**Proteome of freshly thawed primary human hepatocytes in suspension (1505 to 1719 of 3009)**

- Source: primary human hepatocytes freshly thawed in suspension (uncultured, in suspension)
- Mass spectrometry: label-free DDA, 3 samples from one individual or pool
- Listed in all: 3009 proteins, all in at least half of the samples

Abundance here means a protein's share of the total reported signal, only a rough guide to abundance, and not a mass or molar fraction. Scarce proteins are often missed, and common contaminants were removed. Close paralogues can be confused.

gene_name,accession,share (ppm),detected_in
CLPP,Q16740,57,3/3
ACOX3,O15254,57,3/3
DSG2,Q14126,57,3/3
ACBD5,Q5T8D3,57,3/3
GNE,Q9Y223,57,3/3
NDUFS5,O43920,57,3/3
ASB9,Q96DX5,57,3/3
CALU,O43852,56,3/3
HDDC3,Q8N4P3,56,3/3
MEMO1,Q9Y316,56,3/3
ACSF3,Q4G176,56,3/3
MRPS2,Q9Y399,56,3/3
RBM39,Q14498,56,3/3
ALDH16A1,Q8IZ83,56,3/3
SLC22A7,Q9Y694,56,3/3
DGAT1,O75907,56,3/3
MTPN,P58546,56,3/3
USP14,P54578,56,3/3
HNRNPAB,Q99729,56,3/3
MIA3,Q5JRA6,56,3/3
SAMM50,Q9Y512,56,3/3
FUBP3,Q96I24,56,3/3
HNRNPUL2,Q1KMD3,56,3/3
CBX3,Q13185,56,3/3
FN1,P02751,56,3/3
TOMM40,O96008,55,3/3
MYLK,Q15746,55,3/3
CLIC4,Q9Y696,55,3/3
VPS4B,O75351,55,3/3
CP,P00450,55,3/3
CSDE1,O75534,55,3/3
DLAT,P10515,55,3/3
PRRC1,Q96M27,55,3/3
MESD,Q14696,55,3/3
TOR1AIP2,Q8NFQ8,55,3/3
MT-ND5,P03915,55,3/3
RAB18,Q9NP72,54,3/3
SCRIB,Q14160,54,3/3
COQ5,Q5HYK3,54,3/3
IDH3A,P50213,54,3/3
EIF1AX/EIF1AY,P47813,54,3/3
UBE2I,P63279,54,3/3
NRAS,P01111,54,3/3
SNRNP200,O75643,54,3/3
DBNL,Q9UJU6,54,3/3
NDUFA7,O95182,53,3/3
TM9SF3,Q9HD45,53,3/3
SERPINB1,P30740,53,3/3
PHYKPL,Q8IUZ5,53,3/3
IBA57,Q5T440,53,3/3
PRPS2,P11908,53,3/3
MT-ND4,P03905,53,3/3
TFAM,Q00059,53,3/3
TOM1,O60784,53,3/3
MANF,P55145,53,3/3
PFDN6,O15212,53,3/3
EIF5B,O60841,53,3/3
CCS,O14618,53,3/3
MSRB2,Q9Y3D2,53,3/3
SLCO2B1,O94956,53,3/3
CRK,P46108,53,3/3
CLTB,P09497,52,3/3
TSN,Q15631,52,3/3
SIRT5,Q9NXA8,52,3/3
ABCE1,P61221,52,3/3
SF3A1,Q15459,52,3/3
LYPLAL1,Q5VWZ2,52,3/3
DDX42,Q86XP3,52,3/3
DDX5,P17844,52,3/3
NSUN2,Q08J23,52,3/3
PIR,O00625,52,3/3
PEX19,P40855,52,3/3
ABCC3,O15438,52,3/3
GNG12,Q9UBI6,52,3/3
ASMTL,O95671,52,3/3
HNRNPH2,P55795,52,3/3
PARVA,Q9NVD7,52,3/3
GPAM,Q9HCL2,52,3/3
MOCS2,O96007,52,3/3
EIF3D,O15371,52,3/3
PEX14,O75381,52,3/3
HPRT1,P00492,51,3/3
PHPT1,Q9NRX4,51,3/3
PTMA,P06454,51,3/3
PACSIN3,Q9UKS6,51,3/3
ST6GAL1,P15907,51,3/3
NAP1L4,Q99733,51,3/3
MYH10,P35580,51,3/3
COX20,Q5RI15,51,3/3
NUBP2,Q9Y5Y2,51,3/3
NASP,P49321,51,3/3
PIN1,Q13526,51,3/3
HARS1,P12081,51,3/3
PPL,O60437,51,3/3
OAT,P04181,51,3/3
ATP6V1E1,P36543,51,3/3
SARNP,P82979,51,3/3
BTF3L4,Q96K17,51,3/3
EGFR,P00533,51,3/3
CTSA,P10619,51,3/3
SUGT1,Q9Y2Z0,51,3/3
TOMM20,Q15388,50,2/3
SARS2,Q9NP81,50,3/3
MRPS27,Q92552,50,3/3
BCS1L,Q9Y276,50,3/3
CLUH,O75153,50,3/3
MCTS1/MCTS2,Q9ULC4,50,3/3
SRD5A2,P31213,50,3/3
CCDC90B,Q9GZT6,50,3/3
RO60,P10155,50,3/3
FAM120A,Q9NZB2,50,3/3
CROT,Q9UKG9,50,3/3
NLN,Q9BYT8,50,3/3
MTCH1,Q9NZJ7,50,3/3
FLII,Q13045,50,3/3
MPDZ,O75970,50,3/3
CLINT1,Q14677,50,3/3
FARSB,Q9NSD9,49,3/3
H1-5,P16401,49,3/3
PTPN11,Q06124,49,3/3
CCAR2,Q8N163,49,3/3
PCTP,Q9UKL6,49,3/3
COQ3,Q9NZJ6,49,3/3
TMX1,Q9H3N1,49,3/3
AP1G1,O43747,49,3/3
COA3,Q9Y2R0,49,3/3
RALY,Q9UKM9,49,3/3
TMEM126A,Q9H061,49,3/3
RMDN1,Q96DB5,49,3/3
PMVK,Q15126,49,3/3
TWF2,Q6IBS0,49,3/3
SEC11C,Q9BY50,49,3/3
SRP68,Q9UHB9,49,3/3
RPL37A,P61513,48,3/3
UFSP2,Q9NUQ7,48,3/3
GALNT2,Q10471,48,3/3
CORO1B,Q9BR76,48,3/3
ACOT12,Q8WYK0,48,3/3
PITPNB,P48739,48,3/3
UGT2A2/UGT2A1,P0DTE5,48,3/3
DNAJC11,Q9NVH1,48,3/3
SYAP1,Q96A49,48,3/3
COQ8A,Q8NI60,48,3/3
ARL3,P36405,48,3/3
MME,P08473,48,3/3
KPNA4,O00629,48,3/3
IGKC,P01834,48,3/3
IARS1,P41252,48,3/3
SRP54,P61011,48,3/3
EFTUD2,Q15029,48,3/3
HPX,P02790,48,3/3
RAPH1,Q70E73,48,3/3
EIF2S2,P20042,48,3/3
MLIP,Q5VWP3,48,2/3
RABL3,Q5HYI8,48,3/3
API5,Q9BZZ5,48,3/3
PABPC4,Q13310,48,3/3
DCAF11,Q8TEB1,48,3/3
TBRG4,Q969Z0,48,3/3
TRMT10C,Q7L0Y3,47,3/3
CASK,O14936,47,3/3
FCGRT,P55899,47,3/3
FUBP1,Q96AE4,47,3/3
GMPR2,Q9P2T1,47,3/3
ARHGAP1,Q07960,47,3/3
NDUFA12,Q9UI09,47,3/3
SKIC8,Q9GZS3,47,3/3
KNG1,P01042,47,3/3
CRIP2,P52943,47,3/3
RBBP7,Q16576,47,3/3
UBA5,Q9GZZ9,47,3/3
LRPAP1,P30533,47,3/3
MRI1,Q9BV20,47,3/3
KCMF1,Q9P0J7,47,3/3
IFITM3,Q01628,47,3/3
CTSC,P53634,46,3/3
NOP58,Q9Y2X3,46,3/3
MYO18A,Q92614,46,3/3
RBBP4,Q09028,46,3/3
RNF14,Q9UBS8,46,3/3
TRAM1,Q15629,46,3/3
LSM3,P62310,46,3/3
SEPSECS,Q9HD40,46,3/3
PSMF1,Q92530,46,3/3
EWSR1,Q01844,46,3/3
TMOD3,Q9NYL9,46,3/3
SNRPB2,P08579,46,3/3
SF3B3,Q15393,46,3/3
TNPO1,Q92973,46,3/3
SF3B4,Q15427,46,3/3
MIA2,Q96PC5,46,3/3
CENPV,Q7Z7K6,46,3/3
FARP1,Q9Y4F1,45,3/3
GJB1,P08034,45,3/3
STX5,Q13190,45,3/3
RPS29,P62273,45,3/3
CNN3,Q15417,45,3/3
SDS,P20132,45,3/3
FMO4,P31512,45,3/3
NAT8,Q9UHE5,45,3/3
TLCD4,Q96MV1,45,3/3
NDUFA11,Q86Y39,45,3/3
ELOB,Q15370,45,3/3
PTRHD1,Q6GMV3,45,3/3
RSL1D1,O76021,45,3/3
CYP4V2,Q6ZWL3,44,3/3
ALG2,Q9H553,44,3/3
CLPX,O76031,44,3/3
SFXN5,Q8TD22,44,3/3
TRA2B,P62995,44,3/3
DCUN1D1,Q96GG9,44,3/3
UBXN4,Q92575,44,3/3
PDXDC1,Q6P996,44,3/3
PEMT,Q9UBM1,44,3/3
MT-CYB,P00156,44,3/3